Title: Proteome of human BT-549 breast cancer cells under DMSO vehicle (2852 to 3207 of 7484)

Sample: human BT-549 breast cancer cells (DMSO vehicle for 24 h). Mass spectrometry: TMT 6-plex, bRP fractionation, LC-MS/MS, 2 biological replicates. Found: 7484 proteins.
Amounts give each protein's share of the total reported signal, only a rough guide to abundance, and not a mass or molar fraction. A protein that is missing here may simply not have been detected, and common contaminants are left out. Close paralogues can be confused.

gene	accession	amount (ppm)
BMS1	Q14692	92
RPA3	P35244	92
EPHX2	P34913	92
SNTA1	Q13424	92
NDUFAB1	O14561	92
PRPF38A	Q8NAV1	92
HEBP2	Q9Y5Z4	92
GTF3C5	Q9Y5Q8	92
DOP1B	Q9Y3R5	92
EIF6	P56537	92
FNBP4	Q8N3X1	92
MAPRE2	Q15555	92
PFKFB3	Q16875	92
DDX56	Q9NY93	92
KLC2	Q9H0B6	92
THYN1	Q9P016	92
GMPR2	Q9P2T1	92
PHPT1	Q9NRX4	92
TFB2M	Q9H5Q4	92
MRPL2	Q5T653	92
MT2A	P02795	92
RAD21	O60216	92
SAR1A	Q9NR31	92
LIN7C	Q9NUP9	92
YARS2	Q9Y2Z4	91
PCYT2	Q99447	91
ARL2	P36404	91
WASL	O00401	91
PLBD1	Q6P4A8	91
GNPAT	O15228	91
SH3D19	Q5HYK7	91
KIF1C	O43896	91
ARL8B	Q9NVJ2	91
TXLNG	Q9NUQ3	91
CNOT2	Q9NZN8	91
H2AZ2	Q71UI9	91
ZFYVE26	Q68DK2	91
PSMB6	P28072	91
NDUFA12	Q9UI09	91
NDUFS8	O00217	91
TMA16	Q96EY4	91
BIN3	Q9NQY0	91
WBP2	Q969T9	91
PDE12	Q6L8Q7	91
CEP290	O15078	91
PLCE1	Q9P212	91
HGH1	Q9BTY7	91
MRPS2	Q9Y399	91
RWDD1	Q9H446	91
GSDMD	P57764	91
CCNB1	P14635	91
AP3M2	P53677	91
FPGT	O14772	91
CDC16	Q13042	90
GALNT16	Q8N428	90
IRF2BP2	Q7Z5L9	90
ZNF281	Q9Y2X9	90
ANKMY2	Q8IV38	90
SLFN5	Q08AF3	90
S100A2	P29034	90
LRRFIP2	Q9Y608	90
TGFBR1	P36897	90
BRD2	P25440	90
NOL9	Q5SY16	90
VPS50	Q96JG6	90
RTF2	Q9BY42	90
CREBBP	Q92793	90
TMLHE	Q9NVH6	90
NOL11	Q9H8H0	90
RAVER1	E9PAU2	90
ARHGEF28	Q8N1W1	90
GNAI3	P08754	90
NUDCD2	Q8WVJ2	90
CEP97	Q8IW35	90
SCAMP1	O15126	90
DUSP3	P51452	90
COX6C	P09669	90
CASP8	Q14790	90
ZNF512B	Q96KM6	90
OXSR1	O95747	90
ADPRS	Q9NX46	90
TYMS	P04818	90
DUSP12	Q9UNI6	90
NIN	Q8N4C6	90
SRSF5	Q13243	89
FBLIM1	Q8WUP2	89
EXOSC2	Q13868	89
PNP	P00491	89
B4GALT1	P15291	89
LMCD1	Q9NZU5	89
DYNC2H1	Q8NCM8	89
MIDEAS	Q6PJG2	89
EDEM3	Q9BZQ6	89
PLEKHA2	Q9HB19	89
U2AF1	Q01081	89
ACSF2	Q96CM8	89
CRYZL1	O95825	89
SUZ12	Q15022	89
PIP5K1A	Q99755	89
GLYR1	Q49A26	89
DCAF7	P61962	89
TP53BP2	Q13625	89
METTL3	Q86U44	89
MPHOSPH6	Q99547	89
ARL6IP4	Q66PJ3	89
PRPSAP2	O60256	89
MBD3	O95983	89
AP3S1	Q92572	88
PAFAH1B2	P68402	88
PHIP	Q8WWQ0	88
RAB22A	Q9UL26	88
KRI1	Q8N9T8	88
MBOAT7	Q96N66	88
PKN1	Q16512	88
POLR1G	O15446	88
REEP5	Q00765	88
PPP1CA	P62136	88
MRPS26	Q9BYN8	88
POLB	P06746	88
EVI5	O60447	88
ALAD	P13716	88
CENPE	Q02224	88
PCBP4	P57723	88
PPM1A	P35813	88
SPG21	Q9NZD8	88
MDK	P21741	88
CNBP	P62633	88
BTF3L4	Q96K17	88
STBD1	O95210	88
NSMAF	Q92636	88
ZC3H7A	Q8IWR0	88
ATG16L1	Q676U5	88
MRPL9	Q9BYD2	88
CSNK1E	P49674	88
CAMK1D	Q8IU85	88
CWC27	Q6UX04	88
AXL	P30530	88
RAB21	Q9UL25	88
COG7	P83436	87
DDAH2	O95865	87
ACTR10	Q9NZ32	87
PIN1	Q13526	87
DHX34	Q14147	87
SLC39A10	Q9ULF5	87
HERC1	Q15751	87
PURB	Q96QR8	87
FAR1	Q8WVX9	87
NDUFA4	O00483	87
BRIX1	Q8TDN6	87
RAB4B	P61018	87
ARL3	P36405	87
TMTC3	Q6ZXV5	87
SNRPB	P14678	87
EP400	Q96L91	86
EPHB4	P54760	86
MRC2	Q9UBG0	86
PTPRJ	Q12913	86
CHMP1B	Q7LBR1	86
DSTYK	Q6XUX3	86
RIOK2	Q9BVS4	86
HAX1	O00165	86
APBB1IP	Q7Z5R6	86
MED17	Q9NVC6	86
TTC13	Q8NBP0	86
PXN	P49023	86
PPM1F	P49593	86
PLGRKT	Q9HBL7	86
RIPK2	O43353	86
NCBP2	P52298	86
CBLL1	Q75N03	86
SLC4A1AP	Q9BWU0	85
SFSWAP	Q12872	85
PAIP1	Q9H074	85
SCAF1	Q9H7N4	85
GPX1	P07203	85
MAPK14	Q16539	85
THOC6	Q86W42	85
ADO	Q96SZ5	85
WDR37	Q9Y2I8	85
MIPEP	Q99797	85
TBC1D5	Q92609	85
JMJD6	Q6NYC1	85
LSM7	Q9UK45	85
STX6	O43752	85
RNASEH2B	Q5TBB1	84
PCCA	P05165	84
ACSF3	Q4G176	84
DNAJB4	Q9UDY4	84
ALDH4A1	P30038	84
ERGIC1	Q969X5	84
DTD1	Q8TEA8	84
TBL1XR1	Q9BZK7	84
NDUFB9	Q9Y6M9	84
NOM1	Q5C9Z4	84
BCCIP	Q9P287	84
ALG5	Q9Y673	84
PCYT1A	P49585	84
P3H4	Q92791	84
COA7	Q96BR5	84
UBTD2	Q8WUN7	84
SRFBP1	Q8NEF9	84
DDX28	Q9NUL7	84
DNAAF5	Q86Y56	84
TELO2	Q9Y4R8	84
DHRS4	Q9BTZ2	84
PNPLA6	Q8IY17	84
JAG1	P78504	84
B3GAT3	O94766	84
INTS6	Q9UL03	84
SLC27A4	Q6P1M0	84
NFIX	Q14938	84
SMARCD2	Q92925	84
POLR2E	P19388	84
CETN2	P41208	84
NOP9	Q86U38	84
CDCA2	Q69YH5	83
BIRC2	Q13490	83
ZC3HC1	Q86WB0	83
LLPH	Q9BRT6	83
IPO8	O15397	83
MINPP1	Q9UNW1	83
BMPR2	Q13873	83
HPS3	Q969F9	83
SLMAP	Q14BN4	83
SMAP	O00193	83
ARHGEF11	O15085	83
FRMD4A	Q9P2Q2	83
SCAMP4	Q969E2	83
FAS	P25445	83
CYP51A1	Q16850	83
NIT1	Q86X76	83
CHMP3	Q9Y3E7	83
EXOSC7	Q15024	83
MRPS7	Q9Y2R9	83
NOP14	P78316	83
RRAS	P10301	83
NELFB	Q8WX92	82
MORF4L1	Q9UBU8	82
CTPS2	Q9NRF8	82
DUT	P33316	82
LZTFL1	Q9NQ48	82
UBR7	Q8N806	82
PCID2	Q5JVF3	82
ABHD14B	Q96IU4	82
RASAL2	Q9UJF2	82
UQCRQ	O14949	82
WDR6	Q9NNW5	82
HIBADH	P31937	82
MORC2	Q9Y6X9	82
ATPAF1	Q5TC12	82
ADI1	Q9BV57	82
INTS4	Q96HW7	82
RABEPK	Q7Z6M1	82
STK39	Q9UEW8	82
BAG5	Q9UL15	82
SPC25	Q9HBM1	82
IDI1	Q13907	82
PGP	A6NDG6	82
SMAD2	Q15796	82
RABIF	P47224	82
GABARAPL2	P60520	82
TM9SF1	E9PSI1	82
CNOT10	Q9H9A5	82
NUP37	Q8NFH4	82
AATF	Q9NY61	82
STRN4	Q9NRL3	82
S100A11	P31949	81
H2AC21	Q8IUE6	81
BRAP	Q7Z569	81
PTGR2	Q8N8N7	81
CACTIN	Q8WUQ7	81
ATP7A	Q04656	81
ATF7IP	Q6VMQ6	81
APLP1	P51693	81
SSH2	Q76I76	81
RNGTT	O60942	81
CDK16	Q00536	81
NADK2	Q4G0N4	81
MOB4	Q9Y3A3	81
VPS18	Q9P253	81
NUDT14	O95848	81
WRN	Q14191	81
SYF2	O95926	81
BUB1B	O60566	81
ERF	P50548	81
TRMT1	Q9NXH9	81
DR1	Q01658	81
POGLUT3	Q7Z4H8	81
REXO4	Q9GZR2	81
EIF3K	Q9UBQ5	81
TMED1	Q13445	80
PDK1	Q15118	80
FAM20B	O75063	80
UBE4A	Q14139	80
POLR1B	Q9H9Y6	80
SMPD4	Q9NXE4	80
NUP35	Q8NFH5	80
ATP8B1	O43520	80
MGA	Q8IWI9	80
PSTPIP2	Q9H939	80
NUDT15	Q9NV35	80
PHYH	O14832	80
SYNJ2	O15056	80
MEMO1	Q9Y316	80
FAM120C	Q9NX05	80
MSTO1	Q9BUK6	80
FRG1	Q14331	80
TSPYL5	Q86VY4	80
MPZL1	O95297	79
GNAI1	P63096	79
PPP1R21	Q6ZMI0	79
CEP85	Q6P2H3	79
LZIC	Q8WZA0	79
NUP85	Q9BW27	79
ADA	P00813	79
SCAF4	O95104	79
DDI2	Q5TDH0	79
TTC27	Q6P3X3	79
NMD3	Q96D46	79
RMND1	Q9NWS8	79
BICD1	Q96G01	79
KEAP1	Q14145	79
IGSF8	Q969P0	79
GMPPB	Q9Y5P6	79
CFAP20	Q9Y6A4	79
APOE	P02649	79
UIMC1	Q96RL1	79
PNISR	Q8TF01	79
CDC25C	P30307	79
ADISSP	Q9GZN8	79
DCLK1	O15075	79
C19orf53	Q9UNZ5	78
RNF113A	O15541	78
RPP38	P78345	78
OSTF1	Q92882	78
ANKZF1	Q9H8Y5	78
ZNFX1	Q9P2E3	78
VPS26B	Q4G0F5	78
PAF1	Q8N7H5	78
ATP5J2-PTCD1	G3V325	78
SREK1	Q8WXA9	78
REXO2	Q9Y3B8	78
PDCL3	Q9H2J4	78
PYM1	Q9BRP8	78
SLC7A1	P30825	78
LNPK	Q9C0E8	78
RAB12	Q6IQ22	78
NELFE	P18615	78
CD2BP2	O95400	78
MPI	P34949	78
CASP7	P55210	78
RIOX2	Q8IUF8	78
ASCC1	Q8N9N2	78
MED15	Q96RN5	78
XRCC4	Q13426	77
MCRIP1	C9JLW8	77